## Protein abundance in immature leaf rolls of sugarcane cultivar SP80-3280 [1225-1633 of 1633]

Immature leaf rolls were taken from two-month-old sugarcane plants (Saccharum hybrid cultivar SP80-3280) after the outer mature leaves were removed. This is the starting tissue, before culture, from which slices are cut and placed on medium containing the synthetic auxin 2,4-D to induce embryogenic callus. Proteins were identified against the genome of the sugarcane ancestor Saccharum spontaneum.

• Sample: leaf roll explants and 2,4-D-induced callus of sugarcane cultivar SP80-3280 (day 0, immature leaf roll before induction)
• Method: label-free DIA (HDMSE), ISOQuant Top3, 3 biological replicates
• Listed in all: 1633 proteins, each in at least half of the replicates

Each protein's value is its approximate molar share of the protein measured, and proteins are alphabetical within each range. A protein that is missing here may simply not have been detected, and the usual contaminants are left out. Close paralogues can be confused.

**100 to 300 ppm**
• glutamate--tRNA ligase, cytoplasmic (Sspon.01G0002360-2B)
• Serine/threonine-protein phosphatase PP2A-4 catalytic subunit (Sspon.01G0003870-1A)
• Serine/threonine-protein phosphatase PP1 (Sspon.01G0007220-1A)
• glutamine synthetase root isozyme 5 (Sspon.01G0007760-1A)
• acetate/butyrate--CoA ligase AAE7, peroxisomal-like (Sspon.01G0008160-1A)
• 14 kDa zinc-binding protein (Sspon.01G0008600-1A)
• peroxidase 70 (Sspon.01G0009220-3P)
• 60S ribosomal protein L22-2 (Sspon.01G0009440-1P)
• peroxidase 2-like (Sspon.01G0010500-4P)
• 3-oxo-Delta(4,5)-steroid 5-beta-reductase (Sspon.01G0012810-4D)
• Mitogen-activated protein kinase (Sspon.01G0013460-2B)
• Ubiquitin domain-containing protein DSK2b (Sspon.01G0013740-1A)
• phosphoenolpyruvate carboxykinase (ATP) (Sspon.01G0016840-1A)
• 3-ketoacyl-CoA thiolase 2, peroxisomal-like (Sspon.01G0019000-2B)
• Alpha-galactosidase precursor (Sspon.01G0020210-2B)
• Monothiol glutaredoxin-S11 (Sspon.01G0020770-1P)
• exportin-2 (Sspon.01G0026910-2C)
• cyclase-associated protein 1 (Sspon.01G0027500-1A)
• alcohol dehydrogenase 1 isoform X1 (Sspon.01G0027980-1A)
• Malate dehydrogenase, glyoxysomal (Sspon.01G0029050-1A)
• ferredoxin--NADP reductase, root isozyme, chloroplastic (Sspon.01G0029600-1A)
• probable glutathione S-transferase GSTU1 (Sspon.01G0029750-1A)
• galactokinase (Sspon.01G0031750-1A)
• prohibitin-1, mitochondrial-like (Sspon.01G0032350-1A)
• Late embryogenesis abundant protein group 2 (Sspon.01G0032460-1A)
• basic transcription factor 3 (Sspon.01G0032880-1P)
• Protein EXPORTIN 1A (Sspon.01G0033570-1A)
• probable methionine--tRNA ligase (Sspon.01G0036080-2D)
• ABC transporter E family member 2 (Sspon.01G0036530-1P)
• translocase of chloroplast 34, chloroplastic (Sspon.01G0036990-1B)
• Imidazole glycerol phosphate synthase hisHF (Sspon.01G0038840-1B)
• calcium-transporting ATPase 4, endoplasmic reticulum-type (Sspon.01G0039030-1B)
• branched-chain-amino-acid aminotransferase-like protein 1 (Sspon.01G0039450-1B)
• cytochrome b5 (Sspon.01G0044460-3D)
• Semi-active E176Q mutant of rice BGlu1, a plant exoglucanase/beta-glucosidase (Sspon.01G0047160-1B)
• electron transfer flavoprotein subunit alpha, mitochondrial (Sspon.01G0047560-1B)
• Glutamate dehydrogenase (Sspon.01G0048650-1B)
• PITH domain-containing protein At3g04780 (Sspon.01G0048880-1B)
• villin-2 (Sspon.01G0052990-1P)
• 1,2-dihydroxy-3-keto-5-methylthiopentene dioxygenase 1 (Sspon.01G0054320-1C)
• unnamed protein product (Sspon.01G0054990-1C)
• Serine/threonine protein phosphatase 2A regulatory subunit B''alpha (Sspon.01G0055130-1C)
• Peroxidase 2 (Sspon.01G0060870-1D)
• Cationic peroxidase 1 (Sspon.02G0001050-1A)
• H/ACA ribonucleoprotein complex subunit 4 (Sspon.02G0002550-1A)
• Villin-4 (Sspon.02G0006260-2D)
• ankyrin repeat domain-containing protein 2A-like (Sspon.02G0010390-1A)
• probable glucan endo-1,3-beta-glucosidase A6 (Sspon.02G0010980-1A)
• glutathione transferase GST 23 (Sspon.02G0012850-3C)
• protein argonaute 4A-like (Sspon.02G0016200-2D)
• serine/threonine-protein phosphatase PP-X isozyme 2 (Sspon.02G0017410-1A)
• DNA-directed RNA polymerases II, IV and V subunit 3 (Sspon.02G0018120-2B)
• protein SRC2 homolog (Sspon.02G0018440-2B)
• phosphomannomutase/phosphoglucomutase isoform X1 (Sspon.02G0019390-2B)
• Granule-bound starch synthase 1b, chloroplastic/amyloplastic (Sspon.02G0020140-1A)
• peroxidase 1-like (Sspon.02G0021880-1P)
• T-complex protein 1 subunit epsilon (Sspon.02G0025520-1A)
• universal stress protein PHOS34-like (Sspon.02G0028370-1A)
• cationic peroxidase SPC4-like (Sspon.02G0032070-1A)
• 40S ribosomal protein S3-1 (Sspon.02G0034090-1P)
• importin-5 isoform X2 (Sspon.02G0034720-2C)
• chlorophyll a-b binding protein of LHCII type III, chloroplastic (Sspon.02G0035050-1B)
• formate--tetrahydrofolate ligase (Sspon.02G0037480-1B)
• 26S proteasome non-ATPase regulatory subunit 9 (Sspon.02G0037880-1B)
• Alpha-galactosidase 1 precursor 2 precursor (Sspon.02G0039490-1B)
• Ubiquitin carboxyl-terminal hydrolase 13 (Sspon.02G0042210-1B)
• ABC transporter F family member 4 (Sspon.02G0051760-1C)
• Dynamin-related protein 3A (Sspon.03G0000450-2C)
• probable glutamate carboxypeptidase LAMP1 (Sspon.03G0006750-2B)
• NADP-dependent malic enzyme (Sspon.03G0007410-1A)
• Glutamate synthase 1 (Sspon.03G0009080-1A)
• Glutamate synthase 1 (Sspon.03G0009080-3C)
• eukaryotic translation initiation factor 3 subunit D (Sspon.03G0009580-1A)
• eukaryotic translation initiation factor 3 subunit D-like (Sspon.03G0009580-1P)
• aspartic proteinase oryzasin-1-like (Sspon.03G0009670-1A)
• aspartic proteinase oryzasin-1-like (Sspon.03G0009670-2C)
• protein ROOT HAIR DEFECTIVE 3 (Sspon.03G0012800-1A)
• carbamoyl-phosphate synthase large chain, chloroplastic (Sspon.03G0012910-1A)
• PITH domain-containing protein 1 (Sspon.03G0013240-2B)
• ubiquitin carboxyl-terminal hydrolase 6 (Sspon.03G0013410-2B)
• peroxidase 1-like (Sspon.03G0015020-3C)
• malignant T-cell-amplified sequence 1 homolog (Sspon.03G0015300-2B)
• Carbohydrate-binding-like fold (Sspon.03G0015630-1A)
• PTI1-like tyrosine-protein kinase 3 (Sspon.03G0015870-1P)
• pyruvate kinase, cytosolic isozyme (Sspon.03G0016650-1A)
• cysteine synthase-like (Sspon.03G0017910-1P)
• Ubiquitin carboxyl-terminal hydrolase 14-like (Sspon.03G0022020-1P)
• Ubiquitin carboxyl-terminal hydrolase 14-like (Sspon.03G0022020-2P)
• eukaryotic translation initiation factor 3 subunit M-like (Sspon.03G0022180-1A)
• eukaryotic translation initiation factor 3 subunit M-like (Sspon.03G0022180-1P)
• glutaminyl-tRNA synthetase (Sspon.03G0022530-1A)
• mitochondrial-processing peptidase subunit alpha-like (Sspon.03G0022790-1A)
• coatomer subunit alpha-3 (Sspon.03G0023220-3D)
• pyrroline-5-carboxylate reductase (Sspon.03G0026720-1T)
• 6-phosphogluconate dehydrogenase, decarboxylating 1 (Sspon.03G0027260-1P)
• stearoyl-[acyl-carrier-protein] 9-desaturase 2, chloroplastic (Sspon.03G0028120-1B)
• NADH--cytochrome b5 reductase 1 (Sspon.03G0030050-1B)
• acetyltransferase 1-like protein (Sspon.03G0032500-1B)
• putative L-cysteine desulfhydrase 1 (Sspon.03G0034520-1T)
• putative NADPH-dependent aldo-keto reductase, chloroplastic (Sspon.03G0045300-1D)
• pyrophosphate-energized vacuolar membrane proton pump-like (Sspon.04G0001360-1A)
• pyrophosphate-energized vacuolar membrane proton pump-like (Sspon.04G0001370-3D)
• DNA replication licensing factor MCM5 (Sspon.04G0001500-1P)
• importin subunit beta-1 (Sspon.04G0002700-1A)
• dynamin-2A-like (Sspon.04G0003840-1A)
• aldehyde dehydrogenase2 (Sspon.04G0004330-3D)
• enhancer of mRNA-decapping protein 4 (Sspon.04G0004650-1A)
• tripeptidyl-peptidase 2 (Sspon.04G0006800-2B)
• phenylalanine ammonia-lyase (Sspon.04G0008040-2P)
• acetolactate synthase small subunit 2, chloroplastic (Sspon.04G0008600-1A)
• glucose-6-phosphate 1-dehydrogenase, cytoplasmic isoform-like (Sspon.04G0008880-1A)
• glucose-6-phosphate 1-dehydrogenase, cytoplasmic isoform-like (Sspon.04G0008880-1P)
• ras-related protein Rab-2-B-like (Sspon.04G0009480-1A)
• 40S ribosomal protein S14 (Sspon.04G0010770-3C)
• acetyl-coenzyme A synthetase, chloroplastic/glyoxysomal (Sspon.04G0011260-1A)
• Ubiquitin-like modifier-activating enzyme 5 (Sspon.04G0011810-2C)
• Peroxisomal fatty acid beta-oxidation multifunctional protein (Sspon.04G0013020-1A)
• citrate synthase, glyoxysomal-like (Sspon.04G0014600-1A)
• citrate synthase, glyoxysomal-like (Sspon.04G0014600-2B)
• aminopeptidase M1-A (Sspon.04G0015030-2B)
• protein CYPRO4 (Sspon.04G0017040-1A)
• 3-isopropylmalate dehydratase large subunit, chloroplastic (Sspon.04G0019650-1A)
• SKP1-like protein 1 (Sspon.04G0021150-1A)
• Spliceosome-associated protein 130 A-like (Sspon.04G0029160-2C)
• ADP-ribosylation factor-like (Sspon.04G0029260-2D)
• Apoptosis inhibitor 5-like protein API5 (Sspon.04G0033170-1C)
• ras-related protein RABC1 (Sspon.05G0000040-1A)
• phosphomannomutase (Sspon.05G0000480-1A)
• myosin heavy chain, skeletal muscle (Sspon.05G0002650-1P)
• aminomethyltransferase, mitochondrial (Sspon.05G0002990-1P)
• salutaridine reductase-like (Sspon.05G0006590-2B)
• Eukaryotic translation initiation factor 4B1 (Sspon.05G0008790-1A)
• isocitrate dehydrogenase (Sspon.05G0008810-1A)
• glutamate decarboxylase (Sspon.05G0010500-1A)
• eukaryotic translation initiation factor 3 subunit H (Sspon.05G0013180-1A)
• Glucose-6-phosphate 1-dehydrogenase 2, chloroplastic (Sspon.05G0013680-1A)
• probable L-ascorbate peroxidase 3, peroxisomal (Sspon.05G0014310-1A)
• fructose-bisphosphate aldolase, chloroplastic (Sspon.05G0018310-2B)
• fructose-bisphosphate aldolase, chloroplastic (Sspon.05G0018310-3C)
• long chain acyl-CoA synthetase 8 (Sspon.05G0020530-1A)
• glutamine synthetase, chloroplastic (Sspon.05G0021990-1B)
• eukaryotic peptide chain release factor GTP-binding subunit ERF3A (Sspon.05G0027020-1B)
• stem-specific protein TSJT1-like (Sspon.05G0030020-3D)
• ribose-5-phosphate isomerase (Sspon.05G0039820-1D)
• heat shock protein 90-5, chloroplastic-like (Sspon.06G0000530-1A)
• COP9 signalosome complex subunit 6a (Sspon.06G0001040-2B)
• Ankyrin repeat domain-containing protein 2A-like (Sspon.06G0003280-1P)
• aspartate carbamoyltransferase, chloroplastic (Sspon.06G0008230-1P)
• ramosa 1 enhancer locus 2 (Sspon.06G0010720-2B)
• tyrosyl-tRNA synthetase (Sspon.06G0011250-1A)
• UDP-glucose:2-hydroxyflavanone C-glucosyltransferase (Sspon.06G0012140-1A)
• Serine hydroxymethyltransferase 4 (Sspon.06G0013830-1A)
• DNA replication licensing factor MCM2 (Sspon.06G0014050-2B)
• chalcone synthase 2 (Sspon.06G0015230-1A)
• long chain acyl-CoA synthetase 2 (Sspon.06G0015640-1A)
• GDP-mannose 3,5-epimerase 2 (Sspon.06G0016170-1P)
• Splicing factor U2af large subunit A-like (Sspon.06G0017490-1T)
• glucan endo-1,3-beta-glucosidase-like (Sspon.06G0019020-3C)
• superoxide dismutase (Sspon.06G0020870-2C)
• 26S proteasome non-ATPase regulatory subunit 1 homolog A (Sspon.06G0022950-1T)
• basic 7S globulin (Sspon.06G0027590-1B)
• Cysteine--tRNA ligase 1 cytoplasmic (Sspon.07G0000980-1A)
• vesicle-fusing ATPase (Sspon.07G0004050-2B)
• Glutamate-1-semialdehyde 2,1-aminomutase, chloroplastic (Sspon.07G0005200-1A)
• universal stress protein PHOS32-like (Sspon.07G0006650-1A)
• actin-1 (Sspon.07G0007050-4D)
• polypyrimidine tract-binding protein homolog 3 (Sspon.07G0007120-2B)
• Putative patellin family protein (Sspon.07G0007390-2P)
• NADP-dependent malic enzyme 3 (Sspon.07G0009770-2B)
• 40S ribosomal protein S4-like (Sspon.07G0010540-1A)
• DNA replication licensing factor MCM6 (Sspon.07G0010760-1A)
• Arginine--tRNA ligase chloroplastic/mitochondrial (Sspon.07G0012250-2B)
• peroxidase (Sspon.07G0012330-1A)
• Bifunctional protein FolD 2 (Sspon.07G0012940-4D)
• histidine--tRNA ligase, cytoplasmic (Sspon.07G0012950-4D)
• glutathione S-transferase 4-like (Sspon.07G0013110-1A)
• acetylornithine aminotransferase, mitochondrial (Sspon.07G0014250-2B)
• putative disease resistance RPP13-like protein 3 (Sspon.07G0016970-1A)
• 2-isopropylmalate synthase A-like (Sspon.07G0017060-1A)
• gamma-glutamyl hydrolase 2 (Sspon.07G0022590-1T)
• Serine/threonine-protein phosphatase 5 (Sspon.07G0025520-1B)
• UDP-glucosyltransferase UGT13248-like (Sspon.07G0026880-3D)
• peroxidase 2-like (Sspon.07G0032980-1P)
• E3 ubiquitin-protein ligase UPL1 (Sspon.07G0033930-1C)
• protein STRICTOSIDINE SYNTHASE-LIKE 3 (Sspon.07G0034300-1C)
• Alanine--tRNA ligase (Sspon.07G0037860-1D)
• endochitinase A-like (Sspon.08G0000910-1A)
• arogenate dehydrogenase 2, chloroplastic (Sspon.08G0001800-3C)
• Oryzain alpha chain (Sspon.08G0003190-4D)
• haloacid dehalogenase-like hydrolase domain-containing protein 3 (Sspon.08G0004240-1A)
• phosphoenolpyruvate phosphatase (Sspon.08G0005110-1A)
• 110 kDa U5 small nuclear ribonucleoprotein component CLO (Sspon.08G0006100-1P)
• serine/threonine-protein phosphatase PP2A-1 catalytic subunit (Sspon.08G0006940-2C)
• thioredoxin reductase NTRA (Sspon.08G0008900-1A)
• ADP,ATP carrier protein, mitochondrial (Sspon.08G0009050-1A)
• annexin D7 (Sspon.08G0011360-4D)
• IQ calmodulin-binding motif family protein (Sspon.08G0013100-1P)
• pyrophosphate-energized vacuolar membrane proton pump (Sspon.08G0013440-3D)
• Pre-mRNA-processing-splicing factor 8A (Sspon.08G0013830-1A)
• protein disulfide isomerase-like 1-5 (Sspon.08G0014060-2B)
• Coatomer subunit beta'-2 (Sspon.08G0015400-2B)
• probable aldo-keto reductase 2 (Sspon.08G0016550-1P)
• putative elongation factor 1-gamma 2 (Sspon.08G0020280-2D)
• berberine bridge enzyme-like 18 (Sspon.08G0020550-3D)
• 3-hydroxyisobutyryl-CoA hydrolase-like protein 3, mitochondrial isoform X2 (Sspon.08G0028780-1D)

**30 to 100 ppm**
• argininosuccinate lyase, chloroplastic (Sspon.01G0008190-1A)
• UDP-glucuronic acid decarboxylase 2 (Sspon.01G0009450-2D)
• Serine/arginine-rich-splicing factor SR34 (Sspon.01G0009460-1A)
• nuclear cap-binding protein subunit 1 (Sspon.01G0009690-1A)
• expansin-B3 (Sspon.01G0014160-1A)
• expansin-B4 (Sspon.01G0014170-2D)
• pre-mRNA-splicing factor ATP-dependent RNA helicase (Sspon.01G0016610-1A)
• nucleolin 2-like (Sspon.01G0019170-1A)
• Peroxidase 56 (Sspon.01G0022000-1A)
• protein Z (Sspon.01G0023340-1T)
• hemiasterlin resistant protein 1-like (Sspon.01G0025300-1A)
• microsomal glutathione S-transferase 3-like (Sspon.01G0026180-1A)
• alcohol dehydrogenase 1 isoform X1 (Sspon.01G0027970-2D)
• ferredoxin--NADP reductase, embryo isozyme, chloroplastic (Sspon.01G0029600-2P)
• DEAD-box ATP-dependent RNA helicase 37 (Sspon.01G0030530-2D)
• eukaryotic translation initiation factor 2 subunit beta (Sspon.01G0038130-1P)
• probable indole-3-acetic acid-amido synthetase GH3.8 (Sspon.01G0040550-2C)
• acetyl-CoA carboxylase 1 (Sspon.01G0042470-2C)
• Alanine aminotransferase 2 (Sspon.01G0042790-1B)
• Alanine aminotransferase 2 (Sspon.01G0042790-2C)
• Alba DNA/RNA-binding protein (Sspon.01G0046680-2D)
• Putative IQ calmodulin-binding and BAG domain containing family protein (Sspon.01G0047570-1B)
• putative mediator of RNA polymerase II transcription subunit 37c (Sspon.01G0051980-1C)
• cysteine-rich repeat secretory protein 55 (Sspon.01G0052030-1P)
• dynamin-related protein 1C (Sspon.01G0056850-1C)
• putative 3,4-dihydroxy-2-butanone kinase (Sspon.01G0056930-1C)
• heat shock protein 70 (Sspon.01G0057700-1D)
• Protein transport protein SEC31 homolog B (Sspon.02G0001870-2P)
• DExH-box ATP-dependent RNA helicase DExH12 (Sspon.02G0002500-1A)
• tol-Pal system protein TolB-like (Sspon.02G0002580-2B)
• Insulin-degrading enzyme-like 1 peroxisomal (Sspon.02G0004760-2B)
• elongation factor 1-alpha (Sspon.02G0005260-1A)
• Nucleoside diphosphate kinase 1 (Sspon.02G0007310-1A)
• probable inactive purple acid phosphatase 1 (Sspon.02G0007500-1A)
• phosphoribosylaminoimidazole-succinocarboxamide synthase, chloroplastic (Sspon.02G0012840-1P)
• Ubiquitin receptor RAD23c (Sspon.02G0014930-3D)
• alpha,alpha-trehalose-phosphate synthase (Sspon.02G0015060-1A)
• pyrophosphate--fructose 6-phosphate 1-phosphotransferase subunit alpha-like (Sspon.02G0017180-2C)
• Calcium-dependent lipid-binding (CaLB domain) family protein (Sspon.02G0018440-1A)
• trans-cinnamate 4-monooxygenase (Sspon.02G0019300-1A)
• histone-lysine N-methyltransferase, H3 lysine-9 specific SUVH1-like (Sspon.02G0022290-3C)
• 60S ribosomal protein L4-1 (Sspon.02G0023390-2P)
• IAP-like protein 1 (Sspon.02G0024210-3C)
• probable aldo-keto reductase 3 (Sspon.02G0025580-3C)
• Glutamate--glyoxylate aminotransferase 1 (Sspon.02G0026050-4D)
• Ubiquitin carboxyl-terminal hydrolase 13 (Sspon.02G0027190-2C)
• ubiquitin carboxyl-terminal hydrolase 12 isoform X1 (Sspon.02G0027230-1A)
• thiosulfate/3-mercaptopyruvate sulfurtransferase 2-like isoform X1 (Sspon.02G0030830-4D)
• 40S ribosomal protein S3-1 (Sspon.02G0034090-1B)
• probable endo-1,3(4)-beta-glucanase ARB_01444 (Sspon.02G0038250-2C)
• prohibitin-2, mitochondrial-like (Sspon.02G0040450-1B)
• serine carboxypeptidase 2-like (Sspon.02G0042810-1B)
• Retrovirus-related Pol polyprotein LINE-1 (Sspon.02G0045790-2C)
• stearoyl-[acyl-carrier-protein] 9-desaturase 1, chloroplastic (Sspon.03G0001990-1A)
• stearoyl-[acyl-carrier-protein] 9-desaturase 1, chloroplastic (Sspon.03G0001990-2D)
• UDP-arabinopyranose mutase 1-like (Sspon.03G0005860-2D)
• ATP-dependent 6-phosphofructokinase 6-like (Sspon.03G0006890-1A)
• DNA repair helicase XPB1 (Sspon.03G0008560-2B)
• ubiquitin-conjugating enzyme E2 36 (Sspon.03G0009210-1A)
• Integrase catalytic core (Sspon.03G0011060-3C)
• IAA-amino acid hydrolase ILR1-like 1 (Sspon.03G0013200-2B)
• DEAD-box ATP-dependent RNA helicase 40-like isoform X1 (Sspon.03G0013340-2B)
• dihydrolipoyl dehydrogenase 1, mitochondrial (Sspon.03G0014960-1A)
• peroxidase 5-like (Sspon.03G0015020-1A)
• peroxidase 5 (Sspon.03G0015020-1P)
• heat shock cognate 70 kDa protein (Sspon.03G0015810-1A)
• S-adenosylmethionine synthase 3 (Sspon.03G0015850-1A)
• Structure of recombinant cardosin B from Cynara cardunculus (Sspon.03G0015960-1A)
• mitochondrial import receptor subunit TOM40-1 (Sspon.03G0016680-2B)
• UBP1-associated protein 2A (Sspon.03G0017040-2B)
• protein TPR1 isoform X2 (Sspon.03G0017500-2B)
• S-formylglutathione hydrolase (Sspon.03G0026970-2C)
• fructose-bisphosphate aldolase, cytoplasmic isozyme (Sspon.03G0029670-1B)
• trehalose-6-phosphate synthase15 (Sspon.03G0031200-1B)
• casein kinase 1-like protein 2 (Sspon.03G0031530-1B)
• malic enzyme5 (Sspon.03G0036650-1B)
• SIT4 phosphatase-associated family protein (Sspon.03G0042140-1C)
• 1-aminocyclopropane-1-carboxylate oxidase 1 (Sspon.03G0042170-1C)
• presequence protease 1, chloroplastic/mitochondrial (Sspon.04G0002780-1A)
• dynamin-2A isoform X1 (Sspon.04G0003840-4P)
• enhancer of mRNA-decapping protein 4 (Sspon.04G0004650-2B)
• adenosine kinase 2 (Sspon.04G0008080-1A)
• RAN GTPase-activating protein 2 (Sspon.04G0008320-1A)
• DExH-box ATP-dependent RNA helicase DExH17 (Sspon.04G0008380-3D)
• chitinase B (Sspon.04G0008670-1P)
• gibberellin receptor GID1L2 (Sspon.04G0010070-4D)
• cytosolic invertase 1 (Sspon.04G0010440-1A)
• acetyl-coenzyme A synthetase, chloroplastic/glyoxysomal-like (Sspon.04G0011260-2B)
• peroxidase 2-like (Sspon.04G0011700-1A)
• acetolactate synthase (Sspon.04G0011740-1A)
• aspartate aminotransferase (Sspon.04G0014500-1A)
• Tubulin binding cofactor C domain-containing protein (Sspon.04G0015920-2B)
• thiosulfate/3-mercaptopyruvate sulfurtransferase 1, mitochondrial (Sspon.04G0017580-1A)
• eukaryotic translation initiation factor 5 (Sspon.04G0018430-2B)
• 26S proteasome non-ATPase regulatory subunit 2 homolog A (Sspon.04G0018460-1A)
• splicing factor 3B subunit 1 (Sspon.04G0018480-1A)
• lysine-specific demethylase JMJ25-like (Sspon.04G0020720-2B)
• nicotinate N-methyltransferase 1-like (Sspon.04G0021730-2C)
• bifunctional protein FolD 4, chloroplastic (Sspon.04G0029560-1B)
• eukaryotic translation initiation factor 2A isoform X1 (Sspon.04G0032390-2D)
• oxalate--CoA ligase (Sspon.05G0000400-1A)
• Plasma membrane ATPase (Sspon.05G0001970-3D)
• ABC transporter C family member 2-like (Sspon.05G0002880-2C)
• salutaridine reductase-like (Sspon.05G0006590-3C)
• isocitrate dehydrogenase (Sspon.05G0007390-2B)
• 2,3-dimethylmalate lyase-like (Sspon.05G0007550-1P)
• protein HEAT INTOLERANT 4-like (Sspon.05G0008110-3C)
• plant intracellular Ras-group-related LRR protein 3-like (Sspon.05G0008970-1A)
• arginase 1, mitochondrial (Sspon.05G0015190-3C)
• Alcohol dehydrogenase 1 (Sspon.05G0016040-1P)
• multiple organellar RNA editing factor 1, mitochondrial-like (Sspon.05G0016210-1A)
• Putative alpha-L-arabinofuranosidase family protein (Sspon.05G0020400-1A)
• long chain acyl-CoA synthetase 8 (Sspon.05G0020530-1T)
• Molybdopterin biosynthesis protein CNX1 (Sspon.05G0021880-2D)
• Pathogenesis-related protein 1 (Sspon.05G0022560-1B)
• peroxisomal (S)-2-hydroxy-acid oxidase GLO3 (Sspon.05G0030840-1C)
• tRNA (cytosine(34)-C(5))-methyltransferase isoform X2 (Sspon.06G0000390-3D)
• phenylalanine--tRNA ligase beta subunit, cytoplasmic (Sspon.06G0001930-1A)
• phenylalanine--tRNA ligase beta subunit, cytoplasmic (Sspon.06G0001930-3D)
• sulfite oxidase (Sspon.06G0002680-1A)
• ubiquitin family protein (Sspon.06G0003500-1A)
• HMG-Y-related protein A (Sspon.06G0006110-1A)
• pyrophosphate--fructose 6-phosphate 1-phosphotransferase subunit alpha-like (Sspon.06G0007580-2B)
• bifunctional aspartokinase/homoserine dehydrogenase 1, chloroplastic (Sspon.06G0007610-1A)
• putative aconitate hydratase, cytoplasmic (Sspon.06G0009790-1A)
• organelle RRM domain-containing protein 2, mitochondrial (Sspon.06G0011710-1A)
• tryptophan synthase beta chain 1 (Sspon.06G0011870-1A)
• protein transport protein Sec24-like CEF (Sspon.06G0014000-2B)
• putative alpha-mannosidase (Sspon.06G0014650-3D)
• patatin-like protein 1 (Sspon.06G0017110-2C)
• patatin-like protein 1 (Sspon.06G0017120-2C)
• Linoleate 9S-lipoxygenase 2 (Sspon.06G0018940-2C)
• RNA-binding protein 1-like (Sspon.06G0020440-1B)
• bifunctional TH2 protein, mitochondrial (Sspon.06G0020920-1B)
• basic 7S globulin (Sspon.06G0027590-2C)
• 2-hydroxyisoflavanone dehydratase (Sspon.06G0029010-1C)
• DNA damage-binding protein 1a (Sspon.07G0000280-2C)
• hypothetical protein BDA96_09G201700 (Sspon.07G0000910-2B)
• guanine nucleotide-binding protein subunit beta-like protein A (Sspon.07G0002670-1P)
• threonine synthase, chloroplastic-like (Sspon.07G0002850-3C)
• mitochondrial outer membrane protein porin 2-like (Sspon.07G0003280-1A)
• pyruvate decarboxylase 1 (Sspon.07G0005790-1A)
• tubulin beta-2 chain (Sspon.07G0007970-1A)
• NADP-dependent malic enzyme, chloroplastic-like (Sspon.07G0011420-4D)
• cysteine-rich repeat secretory protein 55 (Sspon.07G0012310-1A)
• phospholipase A1-II 7-like (Sspon.07G0012320-1A)
• Histidine--tRNA ligase, cytoplasmic (Sspon.07G0012950-3C)
• cullin-1 (Sspon.07G0013010-4D)
• glutamate decarboxylase 1-like (Sspon.07G0015110-2B)
• stem-specific protein TSJT1-like (Sspon.07G0016560-1A)
• peroxidase 4-like (Sspon.07G0016910-2B)
• V-type proton ATPase subunit C (Sspon.07G0017570-1A)
• phosphoribosylamine--glycine ligase-like isoform X1 (Sspon.07G0020330-1A)
• splicing factor U2af small subunit B (Sspon.07G0021680-1B)
• stem-specific protein TSJT1-like (Sspon.07G0028890-1B)
• ATP-dependent zinc metalloprotease FTSH 2, chloroplastic (Sspon.08G0000050-1A)
• chitinase (Sspon.08G0000910-2C)
• ras-related protein RABA3-like (Sspon.08G0001430-2D)
• peroxidase 16-like (Sspon.08G0002660-3C)
• cysteine protease Mir1 (Sspon.08G0003190-2B)
• putative alpha-glucosidase (Sspon.08G0003790-3C)
• plasma membrane ATPase 4-like isoform X1 (Sspon.08G0004920-1A)
• phospholipase D alpha 2 (Sspon.08G0006320-1A)
• peroxidase P7-like (Sspon.08G0007750-1P)
• protein DJ-1 homolog A (Sspon.08G0007950-4D)
• damage-control phosphatase At2g17340-like (Sspon.08G0008980-3C)
• asparagine synthetase [glutamine-hydrolyzing] 2 (Sspon.08G0010330-1P)
• probable fructokinase-6, chloroplastic (Sspon.08G0011020-1A)
• polyadenylate-binding protein 2 (Sspon.08G0011450-2B)
• Dipeptidyl peptidase family member 6 (Sspon.08G0011650-1A)
• lysM domain-containing GPI-anchored protein LYP6-like (Sspon.08G0012040-1A)
• mitogen-activated protein kinase 1 (Sspon.08G0014700-2B)
• GDP-mannose 4,6 dehydratase 1-like (Sspon.08G0015940-3D)
• probable GDP-L-fucose synthase 1 (Sspon.08G0019340-1B)
• ATP/GTP-binding protein family (Sspon.08G0020400-2C)
• asparagine synthetase [glutamine-hydrolyzing] 2 (Sspon.08G0021490-1B)
• probable cinnamyl alcohol dehydrogenase 1 (Sspon.08G0022550-1B)
• Glyceraldehyde-3-phosphate dehydrogenase GAPCP1 chloroplastic (Sspon.08G0025750-1C)
• GTP-binding nuclear protein Ran-3 (Sspon.08G0026320-1C)

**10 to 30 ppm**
• 1,2-dihydroxy-3-keto-5-methylthiopentene dioxygenase 2 (Sspon.01G0003310-1A)
• Cationic peroxidase 1 (Sspon.01G0009220-1P)
• pyruvate, phosphate dikinase 2-like isoform X1 (Sspon.01G0012990-1A)
• alanine aminotransferase 2 (Sspon.01G0017210-1A)
• beta-glucosidase 8 (Sspon.01G0025920-2B)
• Peroxidase 68 (Sspon.02G0001010-2B)
• peroxidase 2-like (Sspon.02G0002490-1A)
• peroxidase 2-like (Sspon.02G0002640-1A)
• ATPase 11, plasma membrane-type (Sspon.02G0032530-1A)
• Bowman-Birk type wound-induced proteinase inhibitor WIP1 precursor (Sspon.03G0019480-1A)
• Protein SUPPRESSOR OF K(+) TRANSPORT GROWTH DEFECT 1 (Sspon.03G0020260-1A)
• cationic peroxidase SPC4-like (Sspon.03G0025980-1B)
• pectinesterase inhibitor 8 (Sspon.04G0010730-3C)
• GDSL esterase/lipase (Sspon.04G0012140-4D)
• eukaryotic translation initiation factor-like (Sspon.05G0006180-1A)
• aminoaldehyde dehydrogenase 1b (Sspon.06G0007740-1A)
• DJ-1 protein homolog E-like (Sspon.06G0016210-2C)
• heat shock cognate 70 kDa protein (Sspon.06G0031530-1C)
• chitinase 2-like (Sspon.07G0008410-1A)
• probable chalcone--flavonone isomerase 3 (Sspon.07G0018110-1A)
• Argininosuccinate synthase, chloroplastic (Sspon.07G0037760-1D)
• 3-hydroxyisobutyryl-CoA hydrolase-like protein 3 mitochondrial (Sspon.08G0006670-1A)

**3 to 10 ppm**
• probable aldo-keto reductase 3 (Sspon.02G0025580-1T)
• purple acid phosphatase 2-like (Sspon.02G0044310-2C)
• purple acid phosphatase 2-like (Sspon.02G0044310-3D)